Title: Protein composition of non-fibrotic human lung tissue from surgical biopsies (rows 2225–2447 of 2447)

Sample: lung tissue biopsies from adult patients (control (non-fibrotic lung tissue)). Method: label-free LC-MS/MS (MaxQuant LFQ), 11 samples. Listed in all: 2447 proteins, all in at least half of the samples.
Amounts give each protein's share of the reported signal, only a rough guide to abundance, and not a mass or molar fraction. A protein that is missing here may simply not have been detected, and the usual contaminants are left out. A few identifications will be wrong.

* TBL1XR1/TBL1X: 9.3 ppm, found in 8 of 11
* DNAJC10: 9.2 ppm, found in 8 of 11
* MLPH: 9.2 ppm
* SLC34A2: 9.2 ppm, found in 8 of 11
* MTA2: 9.2 ppm, found in 7 of 11
* DCTN3: 9.1 ppm, found in 8 of 11
* PRG2: 9.1 ppm, found in 6 of 11
* DDX42: 9.1 ppm, found in 7 of 11
* MYCBP: 9.1 ppm, found in 7 of 11
* PIGS: 9.1 ppm
* SQSTM1: 9 ppm, found in 7 of 11
* CLIP2: 9 ppm, found in 8 of 11
* GTPBP1: 9 ppm
* ZNF207: 9 ppm, found in 8 of 11
* SNRPA: 8.9 ppm, found in 7 of 11
* NUP88: 8.9 ppm, found in 9 of 11
* CHMP2A: 8.9 ppm, found in 6 of 11
* MSRA: 8.9 ppm, found in 8 of 11
* RAE1: 8.9 ppm, found in 6 of 11
* SERPINA4: 8.9 ppm, found in 8 of 11
* PNPLA6: 8.9 ppm, found in 7 of 11
* DAD1: 8.8 ppm, found in 6 of 11
* NTPCR: 8.8 ppm, found in 10 of 11
* BTN3A3/BTN3A2: 8.8 ppm, found in 7 of 11
* GNG5: 8.8 ppm, found in 6 of 11
* PITHD1: 8.7 ppm, found in 6 of 11
* FCN3: 8.7 ppm, found in 8 of 11
* AP2S1: 8.6 ppm, found in 6 of 11
* EXOC1: 8.5 ppm, found in 9 of 11
* RAPH1: 8.5 ppm, found in 8 of 11
* CPVL: 8.5 ppm, found in 6 of 11
* COPS5: 8.4 ppm, found in 9 of 11
* LYPLA2: 8.4 ppm, found in 10 of 11
* RAB27B: 8.4 ppm, found in 7 of 11
* ITPA: 8.4 ppm, found in 6 of 11
* SPCS1: 8.4 ppm, found in 7 of 11
* PARP4: 8.3 ppm, found in 6 of 11
* TIMM50: 8.3 ppm, found in 8 of 11
* RNASET2: 8.2 ppm, found in 7 of 11
* CSTF2: 8.2 ppm, found in 9 of 11
* YLPM1: 8.2 ppm
* CISD1: 8.1 ppm, found in 7 of 11
* ATP13A1: 8.1 ppm, found in 6 of 11
* RIC8A: 8 ppm, found in 8 of 11
* SELENOP: 8 ppm, found in 6 of 11
* ITPR3: 8 ppm, found in 7 of 11
* CC2D1A: 8 ppm, found in 6 of 11
* CLASP2: 7.9 ppm, found in 10 of 11
* PEF1: 7.9 ppm, found in 6 of 11
* SHMT1: 7.9 ppm, found in 9 of 11
* NT5C2: 7.9 ppm, found in 9 of 11
* SRRM1: 7.8 ppm, found in 8 of 11
* SH3D19: 7.8 ppm, found in 8 of 11
* PRMT5: 7.7 ppm, found in 6 of 11
* PDP1: 7.7 ppm, found in 8 of 11
* TXLNA: 7.7 ppm, found in 6 of 11
* SLC27A1: 7.7 ppm, found in 8 of 11
* NCLN: 7.7 ppm, found in 6 of 11
* LPXN: 7.6 ppm, found in 10 of 11
* VPS11: 7.6 ppm, found in 8 of 11
* ALDH1A2: 7.6 ppm, found in 6 of 11
* DRG1: 7.6 ppm, found in 8 of 11
* LARP1: 7.6 ppm, found in 8 of 11
* ISG20: 7.6 ppm, found in 7 of 11
* ARFGAP2: 7.6 ppm, found in 7 of 11
* TSG101: 7.6 ppm, found in 6 of 11
* IDE: 7.5 ppm, found in 6 of 11
* TTC38: 7.5 ppm, found in 8 of 11
* GON7: 7.5 ppm, found in 9 of 11
* CAD: 7.5 ppm, found in 7 of 11
* ASRGL1: 7.5 ppm, found in 6 of 11
* CLIP1: 7.5 ppm, found in 7 of 11
* PIK3C3: 7.4 ppm, found in 10 of 11
* LEMD3: 7.4 ppm, found in 8 of 11
* HSPA12A: 7.4 ppm, found in 8 of 11
* ARFGAP3: 7.3 ppm, found in 7 of 11
* ACSS1: 7.3 ppm, found in 6 of 11
* ARSA: 7.2 ppm, found in 8 of 11
* RPS6KA1: 7.2 ppm, found in 8 of 11
* HSD17B8: 7.2 ppm, found in 7 of 11
* CNPY3: 7.2 ppm, found in 7 of 11
* TMEM263: 7.2 ppm, found in 7 of 11
* GOT2: 7.2 ppm, found in 7 of 11
* MTX2: 7.2 ppm, found in 8 of 11
* NEO1: 7.2 ppm, found in 10 of 11
* CUL2: 7.2 ppm, found in 6 of 11
* CHMP4A: 7.1 ppm, found in 7 of 11
* ALOX5: 7.1 ppm, found in 6 of 11
* ACBD3: 7.1 ppm, found in 8 of 11
* FAM114A2: 7 ppm, found in 6 of 11
* ZMPSTE24: 7 ppm, found in 8 of 11
* HCK: 6.9 ppm, found in 8 of 11
* ADPRS: 6.9 ppm, found in 6 of 11
* NIF3L1: 6.8 ppm, found in 8 of 11
* AKR1C2: 6.8 ppm, found in 6 of 11
* NFIB: 6.8 ppm, found in 6 of 11
* MMP2: 6.7 ppm, found in 6 of 11
* LZIC: 6.7 ppm, found in 8 of 11
* EDC4: 6.7 ppm, found in 6 of 11
* NRBP1: 6.7 ppm, found in 8 of 11
* TRIM47: 6.7 ppm, found in 6 of 11
* NOLC1: 6.7 ppm, found in 8 of 11
* BROX: 6.7 ppm, found in 10 of 11
* PIN4: 6.6 ppm, found in 7 of 11
* TMED5: 6.6 ppm, found in 7 of 11
* PPCS: 6.6 ppm, found in 6 of 11
* PDS5B: 6.6 ppm, found in 6 of 11
* UMPS: 6.5 ppm, found in 8 of 11
* ITLN1: 6.5 ppm, found in 8 of 11
* GSR: 6.4 ppm, found in 6 of 11
* PLS1: 6.4 ppm, found in 8 of 11
* TPRKB: 6.4 ppm
* RCN2: 6.4 ppm, found in 6 of 11
* PPP1R2B/PPP1R2: 6.3 ppm, found in 7 of 11
* LAMA2: 6.3 ppm, found in 6 of 11
* DNAJB2: 6.3 ppm, found in 6 of 11
* NUP214: 6.2 ppm, found in 8 of 11
* PPP3R1: 6.2 ppm, found in 6 of 11
* ALOX15: 6.1 ppm, found in 6 of 11
* PDS5A: 6.1 ppm, found in 7 of 11
* DGLUCY: 6.1 ppm, found in 6 of 11
* AGPS: 6.1 ppm, found in 6 of 11
* PAPSS1: 6 ppm, found in 9 of 11
* PTPN12: 6 ppm, found in 6 of 11
* BORCS7: 5.9 ppm, found in 6 of 11
* VBP1: 5.9 ppm, found in 6 of 11
* MAP7D1: 5.9 ppm, found in 9 of 11
* MINK1: 5.8 ppm, found in 7 of 11
* HDHD2: 5.8 ppm, found in 6 of 11
* EIF3M: 5.8 ppm, found in 7 of 11
* CRMP1: 5.8 ppm, found in 6 of 11
* FUCA1: 5.8 ppm, found in 10 of 11
* MVD: 5.7 ppm, found in 8 of 11
* PHYHD1: 5.7 ppm, found in 6 of 11
* ATP2A3: 5.7 ppm, found in 6 of 11
* AASS: 5.6 ppm, found in 6 of 11
* FKBP8: 5.6 ppm, found in 6 of 11
* PLCB3: 5.6 ppm, found in 9 of 11
* CFP: 5.6 ppm, found in 6 of 11
* PLAA: 5.6 ppm, found in 10 of 11
* PDE12: 5.6 ppm, found in 7 of 11
* RDH13: 5.5 ppm, found in 7 of 11
* BCS1L: 5.5 ppm, found in 8 of 11
* EIF2B4: 5.5 ppm, found in 10 of 11
* PFDN4: 5.5 ppm, found in 6 of 11
* WAS: 5.4 ppm, found in 6 of 11
* MAGED2: 5.4 ppm, found in 9 of 11
* ENPP4: 5.4 ppm, found in 10 of 11
* RAB11FIP1: 5.4 ppm, found in 8 of 11
* QPRT: 5.4 ppm, found in 8 of 11
* PTBP3: 5.3 ppm, found in 6 of 11
* NXN: 5.3 ppm, found in 7 of 11
* NUDT16: 5.3 ppm, found in 8 of 11
* ARHGAP25: 5.3 ppm, found in 7 of 11
* ECPAS: 5.3 ppm, found in 8 of 11
* CHMP1A: 5.2 ppm, found in 8 of 11
* GAK: 5.2 ppm, found in 6 of 11
* MAB21L4: 5.1 ppm, found in 6 of 11
* CARMIL1: 5.1 ppm, found in 10 of 11
* WDR44: 5 ppm, found in 7 of 11
* RSL1D1: 5 ppm, found in 7 of 11
* GOLGA2: 5 ppm, found in 6 of 11
* ACOX1: 5 ppm, found in 7 of 11
* EFNB1: 4.9 ppm, found in 6 of 11
* S100P: 4.9 ppm, found in 6 of 11
* IFI35: 4.9 ppm, found in 6 of 11
* KCMF1: 4.9 ppm, found in 6 of 11
* NNMT: 4.9 ppm, found in 6 of 11
* KBTBD11: 4.8 ppm, found in 6 of 11
* GSTZ1: 4.8 ppm, found in 7 of 11
* CSK: 4.8 ppm, found in 7 of 11
* SLC25A13: 4.7 ppm, found in 7 of 11
* MEGF6: 4.6 ppm, found in 6 of 11
* ABCA8: 4.5 ppm, found in 6 of 11
* DNAJB4: 4.5 ppm, found in 6 of 11
* MLF2: 4.5 ppm, found in 6 of 11
* OXSR1: 4.4 ppm, found in 6 of 11
* MOXD1: 4.4 ppm, found in 6 of 11
* WFDC2: 4.3 ppm, found in 6 of 11
* DYNLT1: 4.3 ppm, found in 9 of 11
* RRAGC/RRAGD: 4.2 ppm, found in 7 of 11
* RBM47: 4.2 ppm, found in 6 of 11
* HECTD3: 4.2 ppm, found in 10 of 11
* CMBL: 4.1 ppm, found in 6 of 11
* LSM4: 4 ppm, found in 6 of 11
* PGM2L1: 3.9 ppm, found in 6 of 11
* STUB1: 3.8 ppm, found in 6 of 11
* SYNJ2BP: 3.6 ppm, found in 6 of 11
* SDR39U1: 3.5 ppm, found in 9 of 11
* THEM6: 3.4 ppm, found in 6 of 11
* VPS26C: 3.4 ppm, found in 8 of 11
* GSDMD: 3.3 ppm, found in 6 of 11
* RAP1GDS1: 3.3 ppm, found in 6 of 11
* SYNE3: 3.3 ppm, found in 6 of 11
* NUBP1: 3.3 ppm, found in 6 of 11
* HMOX2: 3.3 ppm, found in 6 of 11
* MFAP1: 3.3 ppm, found in 7 of 11
* ACP2: 3.3 ppm, found in 6 of 11
* NDUFS8: 3.1 ppm, found in 6 of 11
* PPP4R1: 3.1 ppm, found in 7 of 11
* DRG2: 2.9 ppm, found in 7 of 11
* RAVER1: 2.9 ppm, found in 7 of 11
* ABCD3: 2.9 ppm, found in 6 of 11
* ARHGAP45: 2.9 ppm, found in 6 of 11
* MTM1: 2.8 ppm, found in 8 of 11
* DENND3: 2.7 ppm, found in 6 of 11
* APLP2: 2.6 ppm, found in 7 of 11
* CCAR1: 2.6 ppm, found in 6 of 11
* FAH: 2.5 ppm, found in 6 of 11
* VPS16: 2.5 ppm, found in 6 of 11
* ALDH3A1: 2.5 ppm, found in 8 of 11
* NAGLU: 2.4 ppm, found in 6 of 11
* GGA2: 2.3 ppm, found in 7 of 11
* GPSM3: 2.3 ppm, found in 8 of 11
* THEMIS2: 2.2 ppm, found in 6 of 11
* BPIFB1: 2.1 ppm, found in 7 of 11
* CROCC2: 2 ppm, found in 6 of 11
* PRXL2A: 1.9 ppm, found in 6 of 11
* COG3: 1.8 ppm, found in 6 of 11
* USP4: 1.7 ppm, found in 8 of 11
* COMMD1: 1.5 ppm, found in 6 of 11
* POLR2H: 1.3 ppm, found in 7 of 11
* IPO4: 0.72 ppm, found in 6 of 11